# Protein abundance in human HepG2 hepatoma cells given a BSA vehicle control [1-437 of 3063]

HepG2 is a human hepatoma cell line often used as a model of hepatocytes, including in studies of fatty liver disease. These cells were the untreated reference in an experiment where cultures received myristic, palmitic or oleic acid complexed to bovine serum albumin for 24 hours. The control cells received the albumin carrier without added fatty acid and were lysed whole in SDS for label-free proteomics.

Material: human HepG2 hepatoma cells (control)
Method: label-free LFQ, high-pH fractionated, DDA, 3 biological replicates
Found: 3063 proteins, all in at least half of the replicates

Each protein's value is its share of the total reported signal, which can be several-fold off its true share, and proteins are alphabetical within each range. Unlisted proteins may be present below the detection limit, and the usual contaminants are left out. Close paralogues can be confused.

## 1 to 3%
HSPD1 – 60 kDa heat shock protein, mitochondrial
KRT8 – Keratin, type II cytoskeletal 8

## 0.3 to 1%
ACTG1/ACTB – Actin, cytoplasmic 2
ACTN4 – Alpha-actinin-4
ALDH1A1 – Aldehyde dehydrogenase 1A1
ALDOA – Fructose-bisphosphate aldolase A
ATIC – Bifunctional purine biosynthesis protein ATIC
EEF1A1P5/EEF1A1 – Putative elongation factor 1-alpha-like 3
EEF2 – Elongation factor 2
ENO1 – Alpha-enolase
FASN – Fatty acid synthase
FLNA – Filamin-A
FLNB – Filamin-B
GAPDH – Glyceraldehyde-3-phosphate dehydrogenase
GLUD1/GLUD2 – Glutamate dehydrogenase 1, mitochondrial
H4C1 – Histone H4
HNRNPA2B1 – Heterogeneous nuclear ribonucleoproteins A2/B1
HSP90AA1 – Heat shock protein HSP 90-alpha
HSP90AB1 – Heat shock protein HSP 90-beta
HSP90B1 – Endoplasmin
HSPA1B/HSPA1A – Heat shock 70 kDa protein 1B
HSPA5 – Endoplasmic reticulum chaperone BiP
HSPA8 – Heat shock cognate 71 kDa protein
HSPA9 – Stress-70 protein, mitochondrial
IDH1 – Isocitrate dehydrogenase [NADP] cytoplasmic
KRT18 – Keratin, type I cytoskeletal 18
KRT19 – Keratin, type I cytoskeletal 19
LDHA – L-lactate dehydrogenase A chain
NCL – Nucleolin
P4HB – Protein disulfide-isomerase
PDIA3 – Protein disulfide-isomerase A3
PDIA4 – Protein disulfide-isomerase A4
PDIA6 – Protein disulfide-isomerase A6
PGK1 – Phosphoglycerate kinase 1
PKM – Pyruvate kinase PKM
PPIA – Peptidyl-prolyl cis-trans isomerase A
RRBP1 – Ribosome-binding protein 1
SPTAN1 – Spectrin alpha chain, non-erythrocytic 1
SPTBN1 – Spectrin beta chain, non-erythrocytic 1
TPI1 – Triosephosphate isomerase
TUBA1C – Tubulin alpha-1C chain
TUBB4B/TUBB4A – Tubulin beta-4B chain
YWHAE – 14-3-3 protein epsilon

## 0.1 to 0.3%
AARS1 – Alanine--tRNA ligase, cytoplasmic
ACAT1 – Acetyl-CoA acetyltransferase, mitochondrial
ACLY – ATP-citrate synthase
ACSL4 – Long-chain-fatty-acid--CoA ligase 4
ACY1 – Aminoacylase-1
AHCY – Adenosylhomocysteinase
AHNAK – Neuroblast differentiation-associated protein AHNAK
ALDH18A1 – Delta-1-pyrroline-5-carboxylate synthase
ALDH2 – Aldehyde dehydrogenase, mitochondrial
ALDH4A1 – Delta-1-pyrroline-5-carboxylate dehydrogenase, mitochondrial
ANP32A – Acidic leucine-rich nuclear phosphoprotein 32 family member A
ANXA4 – Annexin A4
ANXA5 – Annexin A5
ANXA6 – Annexin A6
ARF4 – ADP-ribosylation factor 4
ATP1A1 – Sodium/potassium-transporting ATPase subunit alpha-1
ATP5F1A – ATP synthase F(1) complex subunit alpha, mitochondrial
ATP5F1B – ATP synthase F(1) complex subunit beta, mitochondrial
C1QBP – Complement component 1 Q subcomponent-binding protein, mitochondrial
C3 – Complement C3
CALM3/CALM2/CALM1 – Calmodulin-3
CALR – Calreticulin
CALU – Calumenin
CANX – Calnexin
CCT2 – T-complex protein 1 subunit beta
CCT3 – T-complex protein 1 subunit gamma
CCT4 – T-complex protein 1 subunit delta
CCT5 – T-complex protein 1 subunit epsilon
CCT6A – T-complex protein 1 subunit zeta
CCT8 – T-complex protein 1 subunit theta
CFL1 – Cofilin-1
CKAP4 – Cytoskeleton-associated protein 4
CLIC1 – Chloride intracellular channel protein 1
CLTC – Clathrin heavy chain 1
COPA – Coatomer subunit alpha
CSE1L – Exportin-2
CTSB – Cathepsin B
CTTN – Src substrate cortactin
DARS1 – Aspartate--tRNA ligase, cytoplasmic
DDX17 – Probable ATP-dependent RNA helicase DDX17
DDX39B – Spliceosome RNA helicase DDX39B
DHX9 – ATP-dependent RNA helicase A
DSP – Desmoplakin
DYNC1H1 – Cytoplasmic dynein 1 heavy chain 1
EEF1D – Elongation factor 1-delta
EEF1G – Elongation factor 1-gamma
EIF4A1 – Eukaryotic initiation factor 4A-I
EML4 – Echinoderm microtubule-associated protein-like 4
EPRS1 – Bifunctional glutamate/proline--tRNA ligase
ERP29 – Endoplasmic reticulum resident protein 29
EZR – Ezrin
FABP1 – Fatty acid-binding protein, liver
FDXR – NADPH:adrenodoxin oxidoreductase, mitochondrial
FSCN1 – Fascin
GANAB – Neutral alpha-glucosidase AB
GDI2 – Rab GDP dissociation inhibitor beta
GOT1 – Aspartate aminotransferase, cytoplasmic
GOT2 – Aspartate aminotransferase, mitochondrial
GPI – Glucose-6-phosphate isomerase
H2BC13/H2BC14/H2BC15/… – Histone H2B type 1-L
HADHA – Trifunctional enzyme subunit alpha, mitochondrial
HADHB – Trifunctional enzyme subunit beta, mitochondrial
HDLBP – Vigilin
HNRNPA1/HNRNPA1L2 – Heterogeneous nuclear ribonucleoprotein A1
HNRNPA3 – Heterogeneous nuclear ribonucleoprotein A3
HNRNPC – Heterogeneous nuclear ribonucleoproteins C1/C2
HNRNPD – Heterogeneous nuclear ribonucleoprotein D0
HNRNPH1 – Heterogeneous nuclear ribonucleoprotein H
HNRNPK – Heterogeneous nuclear ribonucleoprotein K
HNRNPL – Heterogeneous nuclear ribonucleoprotein L
HNRNPM – Heterogeneous nuclear ribonucleoprotein M
HNRNPU – Heterogeneous nuclear ribonucleoprotein U
HSPA4 – Heat shock 70 kDa protein 4
HSPA6 – Heat shock 70 kDa protein 6
HSPB1 – Heat shock protein beta-1
HSPE1 – 10 kDa heat shock protein, mitochondrial
HYOU1 – Hypoxia up-regulated protein 1
IGF2BP1 – Insulin-like growth factor 2 mRNA-binding protein 1
ILF3 – Interleukin enhancer-binding factor 3
IMPDH2 – Inosine-5'-monophosphate dehydrogenase 2
KHSRP – Far upstream element-binding protein 2
KPNB1 – Importin subunit beta-1
LAP3 – Cytosol aminopeptidase
LMNA – Prelamin-A/C
LMNB1 – Lamin-B1
LRPPRC – Leucine-rich PPR motif-containing protein, mitochondrial
LRRC59 – Leucine-rich repeat-containing protein 59
MARCKS – Myristoylated alanine-rich C-kinase substrate
MATR3 – Matrin-3
MDH1 – Malate dehydrogenase, cytoplasmic
MDH2 – Malate dehydrogenase, mitochondrial
MTHFD1 – C-1-tetrahydrofolate synthase, cytoplasmic
NASP – Nuclear autoantigenic sperm protein
NME2/NME2P1 – Nucleoside diphosphate kinase B
NPEPPS – Puromycin-sensitive aminopeptidase
NPM1 – Nucleophosmin
NQO1 – NAD(P)H dehydrogenase [quinone] 1
PA2G4 – Proliferation-associated protein 2G4
PABPC1 – Polyadenylate-binding protein 1
PARK7 – Parkinson disease protein 7
PCBP1 – Poly(rC)-binding protein 1
PCNA – Proliferating cell nuclear antigen
PEBP1 – Phosphatidylethanolamine-binding protein 1
PFN1 – Profilin-1
PHB1 – Prohibitin 1
PHGDH – D-3-phosphoglycerate dehydrogenase
PLEC – Plectin
PLIN3 – Perilipin-3
PPIB – Peptidyl-prolyl cis-trans isomerase B
PRDX1 – Peroxiredoxin-1
PRDX3 – Thioredoxin-dependent peroxide reductase, mitochondrial
PRDX6 – Peroxiredoxin-6
PRKCSH – Glucosidase 2 subunit beta
PRKDC – DNA-dependent protein kinase catalytic subunit
RACK1 – Small ribosomal subunit protein RACK1
RALY – RNA-binding protein Raly
RARS1 – Arginine--tRNA ligase, cytoplasmic
RBMX – RNA-binding motif protein, X chromosome
RPL15 – Large ribosomal subunit protein eL15
RPL18 – Large ribosomal subunit protein eL18
RPL3 – Large ribosomal subunit protein uL3
RPL31 – Large ribosomal subunit protein eL31
RPL4 – Large ribosomal subunit protein uL4
RPL6 – Large ribosomal subunit protein eL6
RPL7A – Large ribosomal subunit protein eL8
RPLP2 – Large ribosomal subunit protein P2
RPN1 – Dolichyl-diphosphooligosaccharide--protein glycosyltransferase subunit 1
RPS12 – Small ribosomal subunit protein eS12
RPS14 – Small ribosomal subunit protein uS11
RPS15A – Small ribosomal subunit protein uS8
RPS18 – Small ribosomal subunit protein uS13
RPS19 – Small ribosomal subunit protein eS19
RPS2 – Small ribosomal subunit protein uS5
RPS27A/UBB/UBC – Ubiquitin-ribosomal protein eS31 fusion protein
RPS3 – Small ribosomal subunit protein uS3
RPS3A – Small ribosomal subunit protein eS1
RPS4X – Small ribosomal subunit protein eS4, X isoform
RPS5 – Small ribosomal subunit protein uS7
RPS8 – Small ribosomal subunit protein eS8
RPSA – Small ribosomal subunit protein uS2
S100P – Protein S100-P
SFPQ – Splicing factor, proline- and glutamine-rich
SHMT2 – Serine hydroxymethyltransferase, mitochondrial
SLC3A2 – Amino acid transporter heavy chain SLC3A2
SND1 – Staphylococcal nuclease domain-containing protein 1
SNRNP200 – U5 small nuclear ribonucleoprotein 200 kDa helicase
SRSF1 – Serine/arginine-rich splicing factor 1
SSB – Lupus La protein
STIP1 – Stress-induced-phosphoprotein 1
TALDO1 – Transaldolase
TCP1 – T-complex protein 1 subunit alpha
TKFC – Triokinase/FMN cyclase
TKT – Transketolase
TLN1 – Talin-1
TPM4 – Tropomyosin alpha-4 chain
TPR – Nucleoprotein TPR
TRAP1 – Heat shock protein 75 kDa, mitochondrial
TUBB – Tubulin beta chain
TUBB2B – Tubulin beta-2B chain
TUFM – Elongation factor Tu, mitochondrial
TXNDC5 – Thioredoxin domain-containing protein 5
UBA1 – Ubiquitin-like modifier-activating enzyme 1
UGDH – UDP-glucose 6-dehydrogenase
UGGT1 – UDP-glucose:glycoprotein glucosyltransferase 1
VCP – Transitional endoplasmic reticulum ATPase
VIL1 – Villin-1
XRCC5 – X-ray repair cross-complementing protein 5
XRCC6 – X-ray repair cross-complementing protein 6
YBX1 – Y-box-binding protein 1
YWHAZ – 14-3-3 protein zeta/delta

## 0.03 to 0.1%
ACAA2 – 3-ketoacyl-CoA thiolase, mitochondrial
ACADVL – Very long-chain specific acyl-CoA dehydrogenase, mitochondrial
ACAT2 – Acetyl-CoA acetyltransferase, cytosolic
ACO2 – Aconitate hydratase, mitochondrial
ACP1 – Low molecular weight phosphotyrosine protein phosphatase
ACTN1 – Alpha-actinin-1
AK2 – Adenylate kinase 2, mitochondrial
AK3 – GTP:AMP phosphotransferase AK3, mitochondrial
AKR1C3 – Aldo-keto reductase family 1 member C3
ALDH1B1 – Aldehyde dehydrogenase X, mitochondrial
ALDH6A1 – Methylmalonate-semialdehyde/malonate-semialdehyde dehydrogenase [acylating], mitochondrial
ALDH7A1 – Alpha-aminoadipic semialdehyde dehydrogenase
ALDOC – Fructose-bisphosphate aldolase C
APEX1 – DNA repair nuclease/redox regulator APEX1
APMAP – Adipocyte plasma membrane-associated protein
ARHGAP18 – Rho GTPase-activating protein 18
ATP5F1D – ATP synthase F(1) complex subunit delta, mitochondrial
ATP5PO – ATP synthase peripheral stalk subunit OSCP, mitochondrial
BSG – Basigin
CALD1 – Caldesmon
CAND1 – Cullin-associated NEDD8-dissociated protein 1
CAT – Catalase
CCT7 – T-complex protein 1 subunit eta
CLTA – Clathrin light chain A
CNDP2 – Cytosolic non-specific dipeptidase
CNP – 2',3'-cyclic-nucleotide 3'-phosphodiesterase
CNPY2 – Protein canopy homolog 2
COPB2 – Coatomer subunit beta'
COPG1 – Coatomer subunit gamma-1
CPNE1 – Copine-1
CPSF7 – Cleavage and polyadenylation specificity factor subunit 7
CS – Citrate synthase, mitochondrial
CTSD – Cathepsin D
CYB5R3 – NADH-cytochrome b5 reductase 3
DBI – Acyl-CoA-binding protein
DDX21 – Nucleolar RNA helicase 2
DDX5 – Probable ATP-dependent RNA helicase DDX5
DNAJB1 – DnaJ homolog subfamily B member 1
DPYSL2 – Dihydropyrimidinase-related protein 2
ECH1 – Delta(3,5)-Delta(2,4)-dienoyl-CoA isomerase, mitochondrial
ECHS1 – Enoyl-CoA hydratase, mitochondrial
ECI1 – Enoyl-CoA delta isomerase 1, mitochondrial
EEA1 – Early endosome antigen 1
EEF1B2 – Elongation factor 1-beta
EFTUD2 – 116 kDa U5 small nuclear ribonucleoprotein component
EIF2S1 – Eukaryotic translation initiation factor 2 subunit 1
EIF2S3/EIF2S3B – Eukaryotic translation initiation factor 2 subunit 3
EIF3A – Eukaryotic translation initiation factor 3 subunit A
EIF3B – Eukaryotic translation initiation factor 3 subunit B
EIF3C/EIF3CL – Eukaryotic translation initiation factor 3 subunit C
EIF3G – Eukaryotic translation initiation factor 3 subunit G
EIF3L – Eukaryotic translation initiation factor 3 subunit L
EIF4A3 – Eukaryotic initiation factor 4A-III
EIF4G1 – Eukaryotic translation initiation factor 4 gamma 1
EIF5A/EIF5A2/EIF5AL1 – Eukaryotic translation initiation factor 5A-1
ERO1A – ERO1-like protein alpha
ETFA – Electron transfer flavoprotein subunit alpha, mitochondrial
ETFB – Electron transfer flavoprotein subunit beta
FABP5 – Fatty acid-binding protein 5
FARSB – Phenylalanine--tRNA ligase beta subunit
FBL – rRNA 2'-O-methyltransferase fibrillarin
FDPS – Farnesyl pyrophosphate synthase
FUBP1 – Far upstream element-binding protein 1
G6PD – Glucose-6-phosphate 1-dehydrogenase
GARS1 – Glycine--tRNA ligase
GCN1 – Stalled ribosome sensor GCN1
GFPT1 – Glutamine--fructose-6-phosphate aminotransferase [isomerizing] 1
GLDC – Glycine dehydrogenase (decarboxylating), mitochondrial
GMPS – GMP synthase [glutamine-hydrolyzing]
GSS – Glutathione synthetase
GSTO1 – Glutathione S-transferase omega-1
HARS1 – Histidine--tRNA ligase, cytoplasmic
HDGF – Hepatoma-derived growth factor
HLA-A – HLA class I histocompatibility antigen, A alpha chain
HNRNPA0 – Heterogeneous nuclear ribonucleoprotein A0
HNRNPAB – Heterogeneous nuclear ribonucleoprotein A/B
HNRNPDL – Heterogeneous nuclear ribonucleoprotein D-like
HNRNPF – Heterogeneous nuclear ribonucleoprotein F
HNRNPR – Heterogeneous nuclear ribonucleoprotein R
HSD17B10 – 3-hydroxyacyl-CoA dehydrogenase type-2
HSPH1 – Heat shock protein 105 kDa
IARS1 – Isoleucine--tRNA ligase, cytoplasmic
IDH2 – Isocitrate dehydrogenase [NADP], mitochondrial
IGF2R – Cation-independent mannose-6-phosphate receptor
IMMT – MICOS complex subunit MIC60
IPO5 – Importin-5
IQGAP1 – Ras GTPase-activating-like protein IQGAP1
IQGAP2 – Ras GTPase-activating-like protein IQGAP2
JPT2 – Jupiter microtubule associated homolog 2
KARS1 – Lysine--tRNA ligase
KIF5B – Kinesin-1 heavy chain
KTN1 – Kinectin
LARS1 – Leucine--tRNA ligase, cytoplasmic
LASP1 – LIM and SH3 domain protein 1
LONP1 – Lon protease homolog, mitochondrial
MANF – Mesencephalic astrocyte-derived neurotrophic factor
MAP4 – Microtubule-associated protein 4
MARCKSL1 – MARCKS-related protein
MCM3 – DNA replication licensing factor MCM3
MIF – Macrophage migration inhibitory factor
MOGS – Mannosyl-oligosaccharide glucosidase
MTTP – Microsomal triglyceride transfer protein large subunit
MYBBP1A – Myb-binding protein 1A
MYH10 – Myosin-10
MYH9 – Myosin-9
MYL6 – Myosin light polypeptide 6
NACA – Nascent polypeptide-associated complex subunit alpha
NARS1 – Asparagine--tRNA ligase, cytoplasmic
NHERF1 – Na(+)/H(+) exchange regulatory cofactor NHE-RF1
NME1 – Nucleoside diphosphate kinase A
NONO – Non-POU domain-containing octamer-binding protein
NOP56 – Nucleolar protein 56
NSFL1C – NSFL1 cofactor p47
NUDC – Nuclear migration protein nudC
NUMA1 – Nuclear mitotic apparatus protein 1
OLA1 – Obg-like ATPase 1
P4HA1 – Prolyl 4-hydroxylase subunit alpha-1
PAICS – Bifunctional phosphoribosylaminoimidazole carboxylase/phosphoribosylaminoimidazole succinocarboxamide synthetase
PCBD1 – Pterin-4-alpha-carbinolamine dehydratase
PCK2 – Phosphoenolpyruvate carboxykinase [GTP], mitochondrial
PDCD6IP – Programmed cell death 6-interacting protein
PDLIM1 – PDZ and LIM domain protein 1
PEG10 – Retrotransposon-derived protein PEG10
PEG3 – Paternally-expressed gene 3 protein
PGAM1 – Phosphoglycerate mutase 1
PGD – 6-phosphogluconate dehydrogenase, decarboxylating
PGM1 – Phosphoglucomutase-1
PHB2 – Prohibitin-2
PLIN2 – Perilipin-2
PNPO – Pyridoxine-5'-phosphate oxidase
POR – NADPH--cytochrome P450 reductase
PPM1G – Protein phosphatase 1G
PPP2R1A – Serine/threonine-protein phosphatase 2A 65 kDa regulatory subunit A alpha isoform
PRDX2 – Peroxiredoxin-2
PRDX4 – Peroxiredoxin-4
PRPF8 – Pre-mRNA-processing-splicing factor 8
PSAP – Prosaposin
PSAT1 – Phosphoserine aminotransferase
PSMA7 – Proteasome subunit alpha type-7
PSMB1 – Proteasome subunit beta type-1
PSMC2 – 26S proteasome regulatory subunit 7
PSMC6 – 26S proteasome regulatory subunit 10B
PSMD11 – 26S proteasome non-ATPase regulatory subunit 11
PSMD2 – 26S proteasome non-ATPase regulatory subunit 2
PSMD3 – 26S proteasome non-ATPase regulatory subunit 3
PSME1 – Proteasome activator complex subunit 1
PTBP1 – Polypyrimidine tract-binding protein 1
PYGL – Glycogen phosphorylase, liver form
QARS1 – Glutamine--tRNA ligase
RAB11B/RAB11A – Ras-related protein Rab-11B
RAB1A – Ras-related protein Rab-1A
RAD23B – UV excision repair protein RAD23 homolog B
RAN – GTP-binding nuclear protein Ran
RANBP1 – Ran-specific GTPase-activating protein
RCN1 – Reticulocalbin-1
RDX – Radixin
ROCK2 – Rho-associated protein kinase 2
RPL12 – Large ribosomal subunit protein uL11
RPL13 – Large ribosomal subunit protein eL13
RPL22 – Large ribosomal subunit protein eL22
RPL23 – Large ribosomal subunit protein uL14
RPL24 – Large ribosomal subunit protein eL24
RPL26L1/RPL26 – Ribosomal protein uL24-like
RPL27A – Large ribosomal subunit protein uL15
RPL28 – Large ribosomal subunit protein eL28
RPL7 – Large ribosomal subunit protein uL30
RPL8 – Large ribosomal subunit protein uL2
RPLP0/RPLP0P6 – Large ribosomal subunit protein uL10
RPS10/RPS10P5 – Small ribosomal subunit protein eS10
RPS11 – Small ribosomal subunit protein uS17
RPS13 – Small ribosomal subunit protein uS15
RPS21 – Small ribosomal subunit protein eS21
RPS25 – Small ribosomal subunit protein eS25
RPS28 – Small ribosomal subunit protein eS28
RPS6 – Small ribosomal subunit protein eS6
RPS6KA3 – Ribosomal protein S6 kinase alpha-3
RPS7 – Small ribosomal subunit protein eS7
RPS9 – Small ribosomal subunit protein uS4
RSL1D1 – Ribosomal L1 domain-containing protein 1
RTCB – RNA-splicing ligase RtcB homolog
RUVBL1 – RuvB-like 1
SEC31A – Protein transport protein Sec31A
SEPTIN9 – Septin-9
SERBP1 – SERPINE1 mRNA-binding protein 1
SERPINB1 – Leukocyte elastase inhibitor
SERPINH1 – Serpin H1
SET/SETSIP – Protein SET
SF3A1 – Splicing factor 3A subunit 1
SF3B1 – Splicing factor 3B subunit 1
SF3B2 – Splicing factor 3B subunit 2
SF3B3 – Splicing factor 3B subunit 3
SFN – 14-3-3 protein sigma
SLC25A13 – Electrogenic aspartate/glutamate antiporter SLC25A13, mitochondrial
SLC25A3 – Solute carrier family 25 member 3
SLC25A5 – ADP/ATP translocase 2
SLIRP – SRA stem-loop-interacting RNA-binding protein, mitochondrial
SRP14 – Signal recognition particle 14 kDa protein
SRRM2 – Serine/arginine repetitive matrix protein 2
SRSF6 – Serine/arginine-rich splicing factor 6
SRSF7 – Serine/arginine-rich splicing factor 7
ST13/ST13P5 – Hsc70-interacting protein
STAU1 – Double-stranded RNA-binding protein Staufen homolog 1
STMN1 – Stathmin
SUCLG2 – Succinate--CoA ligase [GDP-forming] subunit beta, mitochondrial
SULT1A4/SULT1A3 – Sulfotransferase 1A4
TBCA – Tubulin-specific chaperone A
TCOF1 – Treacle protein
THRAP3 – Thyroid hormone receptor-associated protein 3
TJP2 – Tight junction protein 2
TMPO – Lamina-associated polypeptide 2, isoform alpha
TPD52L2 – Tumor protein D54
TRIM28 – Transcription intermediary factor 1-beta
TXN – Thioredoxin
UBE2N/UBE2NL – Ubiquitin-conjugating enzyme E2 N
UQCRC1 – Cytochrome b-c1 complex subunit 1, mitochondrial
VARS1 – Valine--tRNA ligase
VCL – Vinculin
VDAC1 – Non-selective voltage-gated ion channel VDAC1
VDAC2 – Non-selective voltage-gated ion channel VDAC2
WDR1 – WD repeat-containing protein 1
YARS1 – Tyrosine--tRNA ligase, cytoplasmic
YWHAB – 14-3-3 protein beta/alpha
YWHAG – 14-3-3 protein gamma
YWHAQ – 14-3-3 protein theta

Chaperones of the mitochondria, cytosol and endoplasmic reticulum (HSPD1, HSP90AB1, HSPA5, endoplasmin) lead the list, alongside keratins 8 and 18, the simple-epithelial keratin pair typical of hepatocytes. Fatty acid synthase ranks among the ten most abundant proteins, in keeping with the strong lipogenic capacity of hepatoma cells. Glycolytic enzymes such as enolase, triosephosphate isomerase, GAPDH, aldolase A and lactate dehydrogenase A are also prominent, as expected for a proliferating cancer cell line.